Actin-7 (LOC100304239) in Zea mays [C0HDZ6]

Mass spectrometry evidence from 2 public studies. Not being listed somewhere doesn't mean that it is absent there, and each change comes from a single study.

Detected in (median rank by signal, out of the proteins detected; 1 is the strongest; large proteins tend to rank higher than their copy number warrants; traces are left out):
leaf	rank 150 of 1500 (1 study)
callus	rank 150 of 1400 (1 study)
embryo	rank 170 of 1700 (1 study)

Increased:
callus induced in culture from mature zygotic embryos of maize Tuxpeño VS-535 vs mature zygotic embryos of maize Tuxpeño VS-535; callus induced from mature embryo (one month) vs mature embryo: 2.2× (n=3)

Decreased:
mature zygotic embryos of maize Tuxpeño VS-535 vs immature zygotic embryos of maize Tuxpeño VS-535; mature embryo vs immature embryo: 1.5× (n=3)
leaves of popcorn maize seedlings of the osmotic-tolerant inbred line 1824-2; PEG osmotic stress vs control in tolerant line: 5.1× (n=3)
leaves of popcorn maize seedlings of the osmotic-sensitive inbred line 1877-3; PEG osmotic stress vs control in sensitive line: 2.4× (n=3)